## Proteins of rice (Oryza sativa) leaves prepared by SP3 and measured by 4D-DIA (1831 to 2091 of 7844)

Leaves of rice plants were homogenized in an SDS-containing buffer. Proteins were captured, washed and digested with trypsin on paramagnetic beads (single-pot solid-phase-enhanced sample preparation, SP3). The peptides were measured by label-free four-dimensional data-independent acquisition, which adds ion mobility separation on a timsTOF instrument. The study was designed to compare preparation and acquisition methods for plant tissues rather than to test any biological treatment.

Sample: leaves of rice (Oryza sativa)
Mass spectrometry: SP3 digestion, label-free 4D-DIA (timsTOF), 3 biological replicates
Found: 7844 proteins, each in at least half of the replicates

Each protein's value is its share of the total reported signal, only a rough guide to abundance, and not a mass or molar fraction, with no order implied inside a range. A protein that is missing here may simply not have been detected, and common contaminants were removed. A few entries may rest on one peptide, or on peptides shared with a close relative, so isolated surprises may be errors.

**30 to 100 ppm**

| gene | description |
| --- | --- |
| ABCG53 | ABC transporter G family member 53 |
| AGO4A | Protein argonaute 4A |
| B1056G08.113 | Small ribosomal subunit protein uS2 |
| CDKF-1 | Cyclin-dependent kinase F-1 |
| CIN1 | Beta-fructofuranosidase, insoluble isoenzyme 1 |
| CLP | Chitinase CLP |
| COPZ1 | Coatomer subunit zeta-1 |
| CPK13 | Calcium-dependent protein kinase 13 |
| CSN6 | COP9 signalosome complex subunit 6 |
| CYP99A3 | 9-beta-pimara-7,15-diene oxidase |
| DJA7A/DJA7B/DJA8 | Chaperone protein dnaJ A7A, chloroplastic |
| ERDJ2 | DnaJ protein ERDJ2 |
| FTSH2 | ATP-dependent zinc metalloprotease FTSH 2, chloroplastic |
| FTSH8 | ATP-dependent zinc metalloprotease FTSH 8, mitochondrial |
| GLU15 | Endoglucanase 20 |
| HAK1 | Potassium transporter 1 |
| ILL5 | IAA-amino acid hydrolase ILR1-like 5 |
| ISPH | 4-hydroxy-3-methylbut-2-enyl diphosphate reductase, chloroplastic |
| LOC_Os11g05650 | Dcp1-like decapping family, putative |
| LOC_Os11g05860 | Harpin-induced protein 1 (Hin1), putative |
| LOC_Os11g11960 | NBS-LRR type disease resistance protein, putative, expressed |
| LOC_Os11g44960 | NB-ARC domain containing protein, expressed |
| LYP4 | LysM domain-containing GPI-anchored protein LYP4 |
| MSRA4 | Peptide methionine sulfoxide reductase A4, chloroplastic |
| NBP35 | Cytosolic Fe-S cluster assembly factor NBP35 |
| NMCP1A | Nuclear matrix constituent protein 1a |
| NSHB1 | Anaerobic nitrite reductase NSHB1 |
| OJ1012B02.16 | SH3 domain-containing protein |
| OJ1012B02.6 | Os03g0264700 protein |
| OJ1155_H10.28-1 | Os09g0567350 protein |
| OJ1202_E07.27 | Serine/threonine-protein phosphatase |
| OJ1294_F06.21 | Cytochrome P450 |
| OJ1457_D07.117 | Malic enzyme |
| OJ1714_H10.152 | Cell death associated protein |
| OJA1212_C06.19 | Os02g0104800 protein |
| Os01g0111100 | Peptidyl-prolyl cis-trans isomerase |
| Os01g0138900 | Dipeptide epimerase |
| Os01g0159400 | Os01g0159400 protein |
| Os01g0238500 | aminodeoxychorismate lyase |
| Os01g0254000 | Os01g0254000 protein |
| Os01g0281400 | Coatomer subunit beta-2 |
| Os01g0290000 | Aspartic proteinase |
| Os01g0360600 | Dephospho-CoA kinase |
| Os01g0367100 | Os01g0367100 protein |
| Os01g0579900 | Esterase/lipase/thioesterase family protein-like |
| Os01g0610500 | Protein YIP |
| Os01g0624000 | Neutral ceramidase |
| Os01g0653800 | Os01g0653800 protein |
| Os01g0666800 | Protein VACUOLELESS1 |
| Os01g0687400 | chitinase |
| Os01g0709400 | Os01g0709400 protein |
| Os01g0710700 | Phospholipase A1-II 5 |
| Os01g0734800 | Glycosyltransferase |
| Os01g0736900 | Reticulon-like protein |
| Os01g0749400 | Trehalose 6-phosphate phosphatase |
| Os01g0767100 | Os01g0767100 protein |
| Os01g0840700 | 60S ribosomal protein L36 |
| Os01g0850900 | Os01g0850900 protein |
| Os01g0862300 | Os01g0862300 protein |
| Os01g0866500 | inorganic diphosphatase |
| Os01g0896500 | Os01g0896500 protein |
| Os01g0966300 | Alpha-MPP |
| Os01g0969100 | UDP-D-apiose/UDP-D-xylose synthase |
| Os02g0106966 | Os02g0106966 protein |
| Os02g0127000 | ER membrane protein complex subunit 2 |
| Os02g0131300 | ATP synthase |
| Os02g0141300 | GHMP kinase-like protein |
| Os02g0149800 | Probable protein phosphatase 2C 10 |
| Os02g0181800 | Os02g0181800 protein |
| Os02g0234500 | Os02g0234500 protein |
| Os02g0469600 | Cysteine proteinase 1 |
| Os02g0562700 | Gamma hydroxybutyrate dehydrogenase |
| Os02g0622400 | Os02g0622400 protein |
| Os02g0653200 | Os02g0653200 protein |
| Os02g0678400 | Os02g0678400 protein |
| Os02g0709800 | GTPase activating protein-like |
| Os02g0717800 | Os02g0717800 protein |
| Os02g0732500 | ADP-ribosylation factor |
| Os02g0820400 | Os02g0820400 protein |
| Os03g0318500 | Glucose-6-phosphate 1-dehydrogenase |
| Os03g0335300 | Os03g0335300 protein |
| Os03g0336300 | Os03g0336300 protein |
| Os03g0358100 | Glutathione peroxidase |
| Os03g0360500 | ER membrane protein complex subunit 4 |
| Os03g0367000 | peptidylprolyl isomerase |
| Os03g0370500 | Centromere/microtubule binding protein |
| Os03g0399800 | Os03g0399800 protein |
| Os03g0565500 | Elongation factor G, mitochondrial |
| Os03g0659300 | Os03g0659300 protein |
| Os03g0689900 | Tetratricopeptide repeat protein 38 |
| Os03g0709300 | Os03g0709300 protein |
| Os03g0722500 | Os03g0722500 protein |
| Os03g0788600 | Expressed protein |
| Os03g0807700 | Os03g0807700 protein |
| Os03g0836300 | Harpin inducing protein |
| Os03g0858400 | Os03g0858400 protein |
| Os04g0107700 | OSJNBb0085F13.15 protein |
| Os04g0167800 | OSJNBb0089K06.1 protein |
| Os04g0266900 | transketolase |
| Os04g0340300 | Os04g0340300 protein |
| Os04g0421900 | Exocyst complex component SEC5 |
| Os04g0439900 | Os04g0439900 protein |
| Os04g0446300 | Signal peptidase complex subunit 2 |
| Os04g0504000 | adenine phosphoribosyltransferase |
| Os04g0531900 | OSJNBa0081C01.20 protein |
| Os04g0560400 | Putative alpha-L-fucosidase 1 |
| Os04g0590200 | AT-hook motif nuclear-localized protein |
| Os04g0594400 | OSJNBa0009P12.34 protein |
| Os04g0658000 | glucose-6-phosphate 1-epimerase |
| Os04g0661300 | OSJNBa0015K02.19 protein |
| Os04g0682050 | Anamorsin homolog 2 |
| Os05g0110300 | Os05g0110300 protein |
| Os05g0149400 | 1-aminocyclopropane-1-carboxylate oxidase |
| Os05g0277500 | Germin-like protein 5-1 |
| Os05g0350600 | Os05g0350600 protein |
| Os05g0361000 | Os05g0361000 protein |
| Os05g0364600 | Os05g0364600 protein |
| Os05g0400800 | Phosphoribosylformimino-5-aminoimidazole carboxamide ribotide isomerase |
| Os05g0430800 | Amidophosphoribosyltransferase |
| Os05g0453700 | Os05g0453700 protein |
| Os05g0486100 | Os05g0486100 protein |
| Os05g0490200 | Os05g0490200 protein |
| Os05g0496500 | Latex-abundant protein |
| Os05g0531200 | Os05g0531200 protein |
| Os05g0533800 | Os05g0533800 protein |
| Os06g0112100 | Os06g0112100 protein |
| Os06g0115500 | 60S ribosomal protein L13 |
| Os06g0184800 | Low temperature and salt responsive protein-like |
| Os06g0186400 | Carboxypeptidase |
| Os06g0300600 | Decoy |
| Os06g0305200 | Nuclear pore complex protein Nup155 |
| Os06g0308000 | peptidylprolyl isomerase |
| Os06g0319700 | Os06g0319700 protein |
| Os06g0334300 | Os06g0334300 protein |
| Os06g0342200 | Eukaryotic translation initiation factor 4C |
| Os06g0472400 | Os06g0472400 protein |
| Os06g0531200 | 4-methyl-5(B-hydroxyethyl)-thiazol monophosphate biosynthesis enzyme |
| Os06g0538900 | Os06g0538900 protein |
| Os06g0548200 | CPRD2 |
| Os06g0552900 | Os06g0552900 protein |
| Os06g0644100 | Os06g0644100 protein |
| Os06g0699500 | L-dopachrome isomerase |
| Os06g0710700 | Benzoyl coenzyme A, benzyl alcohol benzoyl transferase |
| Os06g0712200 | Os06g0712200 protein |
| Os07g0148200 | Glycosyltransferase |
| Os07g0191200 | Plasma membrane ATPase |
| Os07g0281700 | Putative aldehyde oxidase-like protein |
| Os07g0498800 | Os07g0498800 protein |
| Os07g0562800 | Os07g0562800 protein |
| Os07g0570100 | Os07g0570100 protein |
| Os07g0586500 | Os07g0586500 protein |
| Os07g0608300 | Membrane protein |
| Os07g0632800 | Os07g0632800 protein |
| Os07g0643800 | Dirigent protein |
| Os07g0689300 | Lon protease homolog, mitochondrial |
| Os08g0110500 | RING-type E3 ubiquitin transferase |
| Os08g0243900 | Os08g0243900 protein |
| Os08g0299200 | Os08g0299200 protein |
| Os08g0430700 | Os08g0430700 protein |
| Os08g0500900 | phosphoribosylglycinamide formyltransferase 1 |
| Os08g0562600 | C2 domain-containing protein |
| Os09g0362800 | Aminopeptidase M1-D |
| Os09g0461800 | Os09g0461800 protein |
| Os09g0498500 | Os09g0498500 protein |
| Os09g0521400 | Hydroxymethylglutaryl-CoA synthase |
| Os09g0533100 | Pantothenate kinase 2 |
| Os10g0190000 | Os10g0190000 protein |
| Os10g0322200 | Glycosyltransferase |
| Os10g0346600 | Os10g0346600 protein |
| Os10g0377400 | Os10g0377400 protein |
| Os10g0416500 | Os10g0416500 protein |
| Os10g0538500 | Os10g0538500 protein |
| Os11g0103900 | Os11g0103900 protein |
| Os11g0438700 | Os11g0438700 protein |
| Os11g0497000 | Ubiquitin-like 1-activating enzyme E1A |
| Os11g0523110 | Os11g0523110 protein |
| Os11g0602200 | Os11g0602200 protein |
| Os12g0105700 | Os12g0105700 protein |
| Os12g0116000 | Os12g0116000 protein |
| Os12g0143900 | Long-chain-fatty-acid--CoA ligase |
| Os12g0145100 | Os12g0145100 protein |
| Os12g0150100 | Os12g0150100 protein |
| Os12g0170800 | Os12g0170800 protein |
| Os12g0198000 | Os12g0198000 protein |
| Os12g0264500 | 3-hydroxyisobutyryl-CoA hydrolase |
| Os12g0434400 | Putative leucine aminopeptidase 1 |
| Os12g0482700 | Os12g0482700 protein |
| Os12g0530000 | Probable histone H2AXb |
| OSJNBa0010D22.25 | Paladin |
| OSJNBa0015K02.22 | Molybdopterin biosynthesis protein CNX1 |
| OSJNBa0057M23.139 | Phospholipase A2, activating protein |
| OSJNBa0090O10.18 | Molybdate-anion transporter |
| OSJNBa0093O08.1 | non-specific serine/threonine protein kinase |
| OSJNBb0024N19.9 | Nitrate transporter, putative |
| OSJNBb0081B07.10 | Os03g0823700 protein |
| OsJ_00271 | GH10 domain-containing protein |
| OsJ_00820 | Peptide N-acetyl-beta-D-glucosaminyl asparaginase amidase A N-terminal domain-containing protein |
| OsJ_01142 | AB hydrolase-1 domain-containing protein |
| OsJ_01777 | Uncharacterized protein |
| OsJ_04466 | Uncharacterized protein |
| OsJ_05551 | Glycine cleavage system H protein |
| OsJ_05944 | K Homology domain-containing protein |
| OsJ_09905 | Purple acid phosphatase |
| OsJ_10871 | DUF1618 domain-containing protein |
| OsJ_11796 | Uncharacterized protein |
| OsJ_11804 | RNA binding protein |
| OsJ_11889 | Translation initiation factor eIF2B subunit delta |
| OsJ_14311 | Importin N-terminal domain-containing protein |
| OsJ_14706 | 1,4-alpha-glucan branching enzyme |
| OsJ_15179 | Amine oxidase |
| OsJ_16397 | OSJNBa0033G05.21 protein |
| OsJ_17309 | rRNA 2'-O-methyltransferase fibrillarin |
| OsJ_18495 | Peptide-methionine (R)-S-oxide reductase |
| OsJ_18835 | PWWP domain-containing protein |
| OsJ_19812 | Single-stranded DNA binding protein Ssb-like OB fold domain-containing protein |
| OsJ_20295 | galactinol--sucrose galactosyltransferase |
| OsJ_21738 | Transmembrane 9 superfamily member |
| OsJ_22200 | Uncharacterized protein |
| OsJ_24760 | SEC7 domain-containing protein |
| OsJ_24889 | Glycoside hydrolase 123 catalytic domain-containing protein |
| OsJ_27954 | Uncharacterized protein |
| OsJ_28236 | Transmembrane 9 superfamily member |
| OsJ_31091 | Mevalonate kinase |
| OsJ_31683 | Macro domain-containing protein |
| OsJ_33431 | Uncharacterized protein |
| OsJ_33714 | Cycloeucalenol cycloisomerase |
| OsJ_34518 | phosphoserine phosphatase |
| OsJ_35057 | Uncharacterized protein |
| P0009G03.2-1 | Os01g0150000 protein |
| P0401G10.25-1 | Os01g0960400 protein |
| P0492E07.115 | CLB1 protein (Calcium-dependent lipid binding) protein |
| P0506F02.114 | GTP-binding protein DRG |
| P0519E12.120 | Os07g0632600 protein |
| P0524G08.116 | 10 kDa chaperonin |
| P0547F09.20-1 | Peroxidase |
| P0575F10.3 | Uncharacterized protein |
| P0594D10.135 | 40S ribosomal protein S6 |
| P0699H05.27-1 | Os01g0796400 protein |
| PAP3 | Probable plastid-lipid-associated protein 3, chloroplastic |
| PDS | 15-cis-phytoene desaturase, chloroplastic/chromoplastic |
| PL10A | DEAD-box ATP-dependent RNA helicase 37 |
| PPT2 | Phosphoenolpyruvate/phosphate translocator 2, chloroplastic |
| PRMT1 | Protein arginine N-methyltransferase 1 |
| PRXIIE-2 | Peroxiredoxin-2E-2, chloroplastic |
| PSAH | Photosystem I reaction center subunit VI, chloroplastic |
| PYRC | Dihydroorotase, mitochondrial |
| RBP-L | RNA-binding protein L |
| RBP-P | RNA-binding protein P |
| RINO1 | Inositol-3-phosphate synthase 1 |
| RPS3A | Small ribosomal subunit protein eS1 |
| Smt1-1 | Cycloartenol-C-24-methyltransferase 1 |
| SPDSYN1 | Spermidine synthase 1 |
| SPL | Sphingosine-1-phosphate lyase |
| SPP | Stromal processing peptidase, chloroplastic |
| SPP3 | Probable sucrose-phosphatase 3 |
| TRS120 | Trafficking protein particle complex II-specific subunit 120 homolog |
| TUBB2 | Tubulin beta-2 chain |
| UMPS1 | Uridine 5'-monophosphate synthase |
| VTE1 | Probable tocopherol cyclase, chloroplastic |
| XAX1 | Beta-1,2-xylosyltransferease XAX1 |
| XOAT11 | Probable xylan O-acetyltransferase 11 |